Gpalpp1 GPALPP motifs-containing protein 1 in Mus musculus [Q69ZC8]

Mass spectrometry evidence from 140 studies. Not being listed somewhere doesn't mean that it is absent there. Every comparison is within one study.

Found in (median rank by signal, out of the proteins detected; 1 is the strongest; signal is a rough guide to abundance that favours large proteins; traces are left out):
* mast cells  no. 1700 of 6600 (1 study)
* blood myeloid cells  no. 1900 of 6000 (1 study)
* cortex  no. 2100 of 6700 (1 study)
* cancer-associated fibroblasts  no. 2000 of 5500 (1 study)
* E0771 cells  no. 2400 of 6000 (1 study)
* right atrium  no. 2300 of 5500 (1 study)
* naive CD4+ T cells  no. 1900 of 3800 (1 study)
* cardiac outflow tract  no. 2500 of 6200 (1 study)
* retina  no. 2400 of 5300 (4 studies, 1100 to 3700)
* heart left ventricle  no. 2100 of 4200 (1 study)
* small intestine  no. 2400 of 5200 (1 study)
* induced regulatory T cells  no. 2100 of 3800 (1 study)
* left atrium  no. 2500 of 5500 (1 study)
* podocytes  no. 2900 of 7400 (1 study)
* pancreas  no. 3100 of 7900 (1 study)
* BMA3.1A7 cells  no. 2600 of 5500 (1 study)
* microglia  no. 2900 of 7000 (5 studies, 2100 to 4000)
* right ventricle  no. 2600 of 5100 (1 study)
* left ventricle  no. 2700 of 4900 (1 study)
* Th2 cells  no. 3200 of 7100 (1 study)
* naive CD8+ T cells  no. 2500 of 4300 (1 study)
* T cells  no. 3200 of 6800 (2 studies, 2900 to 3400)
* γδT17 cells  no. 3000 of 6100 (1 study)
* femur  no. 3100 of 6200 (1 study)
* pluripotent stem cells  no. 3300 of 7000 (1 study)
* natural killer cells  no. 2700 of 4600 (1 study)
* kidney  no. 3100 of 6300 (4 studies, 1400 to 5400)
* marginal zone B cells  no. 2800 of 4900 (1 study)
* splenic marginal zone B cells  no. 2800 of 4900 (1 study)
* activated CD4+ T cells  no. 2700 of 4400 (1 study)
* liver  no. 3100 of 5700 (9 studies, middle half 2300 to 5000)
* CD8+ T cells  no. 3400 of 6800 (10 studies, middle half 3200 to 3800)
* spleen  no. 3800 of 8200 (6 studies, 2000 to 5000)
* lineage-negative bone marrow cells  no. 2700 of 4000 (1 study)
* cortical neurons  no. 3500 of 6900 (3 studies, 2500 to 4000)
* lymph node T cells  no. 3500 of 7000 (1 study)
* colon  no. 4100 of 9400 (2 studies, 3700 to 4500)
* cerebral cortex  no. 3500 of 6800 (1 study)
* CD4+ T cells  no. 3600 of 7100 (7 studies, 2600 to 4400)
* bone marrow inflammatory monocytes  no. 3500 of 6700 (1 study)
* immortalized bone marrow-derived macrophages  no. 3000 of 4900 (3 studies, 2500 to 3400)
* large intestine  no. 3800 of 7300 (1 study)
* bone marrow-derived macrophages  no. 3700 of 7000 (4 studies, 3200 to 4300)
* Th17 cells  no. 3500 of 6000 (1 study)
* blood progenitor cells  no. 4100 of 8300 (1 study)
* spleen B cells  no. 3500 of 5900 (2 studies, 3400 to 3600)
* forebrain excitatory neurons  no. 3100 of 4700 (1 study)
* pancreatic cancer cells  no. 3800 of 7100 (1 study)
* embryo head  no. 3900 of 7400 (1 study)
* intestine  no. 4100 of 7800 (2 studies, 3600 to 4600)
* RAW264.7 cells  no. 3700 of 6200 (1 study)
* activated B cells  no. 4200 of 7800 (2 studies, 3500 to 4900)
* pelvis  no. 3700 of 6100 (1 study)
* BV-2 cells  no. 4000 of 7100 (2 studies, 3600 to 4400)
* CGR8 cells  no. 3700 of 6000 (1 study)
* glomeruli  no. 4800 of 9700 (1 study)
* ovary  no. 4000 of 6900 (2 studies)
* pancreatic cancer organoids  no. 3500 of 5100 (1 study)
* activated splenocytes  no. 3500 of 5000 (1 study)
* neocortex  no. 3500 of 5100 (1 study)
* B16-F10 cells  no. 4200 of 7400 (1 study)
* NIH-3T3 cells  no. 3900 of 6200 (2 studies, 3500 to 4300)
* embryonic stem cells  no. 3700 of 5600 (9 studies, middle half 3100 to 4300)
* peritoneal macrophages  no. 4100 of 6800 (1 study)
* forearm bone  no. 4000 of 6400 (1 study)
* cytotoxic T cells  no. 4100 of 6700 (4 studies, 3700 to 4300)
* embryonic fibroblasts  no. 4100 of 6500 (6 studies, 3700 to 4700)
* hematopoietic progenitor cells  no. 4100 of 6600 (1 study)
* AML cells  no. 3800 of 5600 (1 study)
* thymus  no. 4500 of 7900 (2 studies, 4300 to 4700)
* lung  no. 4500 of 7700 (4 studies, 1600 to 5600)
* colon epithelial cells  no. 4500 of 7700 (1 study)
* hepatoma cells  no. 4800 of 8600 (1 study)
* brain endothelial cells  no. 4400 of 7200 (1 study)
* kidney glomerulus  no. 4800 of 8800 (1 study)
* IMG microglial cells  no. 4600 of 7700 (2 studies, 3900 to 5300)
* posterior presomitic mesoderm  no. 4500 of 7400 (1 study)
* spinal cord macrophages  no. 4800 of 8400 (1 study)
* somites  no. 4600 of 7500 (1 study)
* gonadal adipose tissue  no. 4200 of 6400 (1 study)
* B cells  no. 4400 of 6800 (2 studies, 3600 to 5100)
* anterior presomitic mesoderm  no. 4600 of 7500 (1 study)
* hippocampus  no. 4600 of 7200 (4 studies, 2100 to 5300)
* brain  no. 4600 of 7400 (3 studies, 2400 to 4900)
* striatum  no. 4400 of 6500 (3 studies, 3300 to 5200)
* stomach  no. 4700 of 7100 (1 study)
* cultured microglia  no. 4800 of 7000 (1 study)
* muscle stem cells  no. 4800 of 6900 (1 study)

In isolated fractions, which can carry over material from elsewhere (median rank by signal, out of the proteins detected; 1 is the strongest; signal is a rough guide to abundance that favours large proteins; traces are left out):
* embryonic stem cells, chromatin  no. 1900 of 7900 (1 study)
* brain microvessels, microvascular fragments  no. 2700 of 9100 (1 study)

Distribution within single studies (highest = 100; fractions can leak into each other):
* kidney 100, liver 52, brain 51
* microglia 100, BV-2 cells 23, cultured microglia 13
* small intestine 100, kidney 82, liver 70, large intestine 58, down to spleen 33
* fractions of neural stem cells: cytosol 100, whole 73, nucleus 35

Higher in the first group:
* mouse embryonic stem cell-derived gastruloids; 120 h vs 0 h: quantified only in 120 h (n=3)
* cytoplasmic fraction of livers from 3-month-old C57BL/6 mice; hepatocyte-specific Atg7 knockout vs control: 2.7×
* mouse MH22a hepatoma cells; tirapazamine-resistant subline (kept in 5 µM tirapazamine) vs parental line: 1.3× (n=3)

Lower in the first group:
* B cells purified from lymph nodes of adult C57BL/6 mice; anti-IgM (40 h) vs naive: 1.5× (n=3)
* primary CD4+ T cells from mice transduced with an empty vector; CD3/CD28 activation for 24 h vs non-stimulated, empty vector: 1.7× (n=4)
* primary CD4+ T cells from mice transduced with an empty vector; CD3/CD28 activation for 48 h vs non-stimulated, empty vector: 1.6× (n=4)
* primary cortical neurons cultured from E16.5 C57BL/6 mouse embryos; NMDA-induced chemical LTD vs untreated: 1.5× (n=4)
* mouse embryonic fibroblasts and early iPSC colonies during reprogramming with Yamanaka factors; CYLD-deficient vs wild-type, day 3 of reprogramming: 2.3× (n=3)
* mouse embryonic fibroblasts and early iPSC colonies during reprogramming with Yamanaka factors; CYLD-deficient vs wild-type, day 4 of reprogramming: 2.1× (n=3)
* epiblast-like cells differentiated for 48 h from mouse J1 embryonic stem cells vs naive mouse J1 embryonic stem cells cultured in 2i/LIF; epiblast-like cells (48 h differentiation) vs naive embryonic stem cells, both wild type: 2.3× (n=3)
* kidney of C57BL/6J mice; 4 weeks vs 1 week of age: 1.5× (n=10)
* cytoplasmic fraction of livers from 3-month-old C57BL/6 mice; p62 T352A knock-in vs p62 wild type, both with hepatocyte Atg7 knockout: 6.6×
* cultured primary mouse mast cells; IgE and IL-33 vs untreated: 1.6× (n=4)
* cultured primary mouse mast cells; IL-4 and IL-33 vs untreated: 1.6× (n=4)
* cultured primary mouse mast cells; IgE, IL-4 and IL-33 vs untreated: 1.8× (n=4)
* primary hepatocytes isolated from liver of adult male C57BL/6NTac mice and 2D-cultured vs liver of adult male C57BL/6NTac mice; 24 h 2D culture of primary hepatocytes vs whole liver: 2.4× (n=8)

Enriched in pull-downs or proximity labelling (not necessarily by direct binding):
* anti-HA pull-downs from mouse B3 pre-B cells; HA-IKZF1 wild-type pull-down vs control cells pull-down: quantified only in IKZF1 wild type (n=3)

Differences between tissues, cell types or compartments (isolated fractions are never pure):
* Mus musculus; kidney vs brain: 1.9× higher (n=2)
* mouse neural stem cells; nucleus vs whole cell input: 2× lower (n=4)
* mouse neural stem cells; nucleus vs cytosol: 2.8× lower (n=4)

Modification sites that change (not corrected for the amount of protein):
* S104 phosphorylation (Q69ZC8): mouse 3T3-L1 adipocytes differentiated in culture; chronic insulin vs untreated, both insulin-stimulated: 1.6× higher (n=4)
* S104 phosphorylation (Q69ZC8): mouse 3T3-L1 adipocytes differentiated in culture; dexamethasone vs untreated, both unstimulated: 1.5× higher (n=4)
* S104 phosphorylation (Q69ZC8): mouse Ba/F3 pro-B cells expressing JAK2; EPO vs untreated, wild-type JAK2: 1.7× lower (n=4)
* S104 phosphorylation (Q69ZC8): mouse Ba/F3 pro-B cells expressing JAK2; ruxolitinib and EPO vs EPO alone, wild-type JAK2: 2.5× higher (n=4)
* S104 phosphorylation (Q69ZC8): mouse NIH3T3 cell clones stably expressing human Erk1; day 3 vs day 1 after plating, Erk1 R84H: 3.3× higher (n=3)
* S146 phosphorylation (Q69ZC8): mouse NIH3T3 cell clones stably expressing human Erk1; day 3 vs day 1 after plating, Erk1 R84H: 2.6× higher (n=3)
* S146 phosphorylation (Q69ZC8): mouse NIH3T3 cell clones stably expressing human Erk1; day 3 vs day 1 after plating, Erk1 R84S: 2.2× higher (n=3)
* S28 phosphorylation (Q69ZC8): ULK1/ULK2 double knockout mouse embryonic fibroblasts; human ULK1 re-expression vs vector control, both starved in HBSS: 1.5× lower (n=5)